# Ribosomal protein L19 (CNAG_04448) in Cryptococcus neoformans

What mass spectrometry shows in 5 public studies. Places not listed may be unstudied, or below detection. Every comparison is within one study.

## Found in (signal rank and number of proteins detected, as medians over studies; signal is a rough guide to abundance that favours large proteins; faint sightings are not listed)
cultured cells — rank 120 of 2700 (3 studies, 43 to 190)

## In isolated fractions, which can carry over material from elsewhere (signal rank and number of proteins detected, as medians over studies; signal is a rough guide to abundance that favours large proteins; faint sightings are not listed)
cultured cells, cytoplasm — rank 170 of 820 (1 study)

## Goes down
DMEM at 37°C and 5% CO2 vs YPD at 30°C, wild type — Cryptococcus neoformans KN99 cells — 2.2× (n=4)

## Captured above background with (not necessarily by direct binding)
Dnj4-HA pull-down vs untagged wild-type control — anti-HA pull-downs from Cryptococcus neoformans var. grubii H99 cells grown in YPD — 2.4× (n=2)